Mothers against decapentaplegic homolog 9 (SMAD9), Homo sapiens

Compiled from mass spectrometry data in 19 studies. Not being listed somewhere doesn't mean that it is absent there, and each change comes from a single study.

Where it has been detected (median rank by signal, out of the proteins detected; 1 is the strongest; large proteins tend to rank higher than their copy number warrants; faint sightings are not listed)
- aortic smooth muscle cells | rank 1000 of 5300 (1 study)
- Flp-In T-REx 293 cells | rank 1700 of 8300 (1 study)
- D283 Med cells | rank 2500 of 9600 (1 study)
- KCNR cells | rank 2800 of 8700 (1 study)
- brainstem organoids | rank 1800 of 3000 (1 study)
- Mast97 cells | rank 3200 of 8700 (1 study)
- MAST109 cells | rank 3200 of 8700 (1 study)
- SH-SY5Y cells | rank 3900 of 9400 (4 studies, 3100 to 4500)
- HepG2 cells | rank 3700 of 7700 (2 studies, 2900 to 4500)
- SEM cells | rank 3800 of 8100 (1 study)
- SK-N-BE(2) cells | rank 4800 of 7600 (1 study)

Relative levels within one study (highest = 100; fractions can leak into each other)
- thyroid cancer cells 100, haematopoietic and lymphoid cancer cell lines 86, autonomic ganglia cancer cell lines 74, kidney cancer cell lines 72, down to endometrium cancer cell lines 49

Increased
- 8 uM Bortezomib (4 h) vs untreated, proliferative cells, in human IMR90 lung fibroblasts: 1.5x (n=4)
- lymphocyte-rich hepatocellular carcinoma vs adjacent normal tissue, in formalin-fixed paraffin-embedded liver tissue from patients with hepatocellular carcinoma: 1.8x (n=13)
- ALKAL2 with lorlatinib vs ALKAL2 alone, 24 h, in human NB1 neuroblastoma cells: 1.9x (n=2)

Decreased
- Inflachromene (5 days) vs untreated, in proliferative early-passage human IMR90 lung fibroblasts: quantified only in untreated (n=3)
- ALKAL2 (24 h) vs untreated, in human NB1 neuroblastoma cells: 1.4x (n=2)
- compound T (48 h) vs DMSO, in human NCI-H660 cells: 1.6x (n=3)
- differentiated vs undifferentiated, wild type, in human SH-SY5Y neuroblastoma cells: quantified only in Undiff WT (n=3)
- differentiation for 10 days vs undifferentiated, wild type, in human SH-SY5Y neuroblastoma cells: quantified only in WT undifferentiated (n=3)

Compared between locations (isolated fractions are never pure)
- MCF-7 vs HEK293 cells, in Homo sapiens: 1.8x lower (n=3)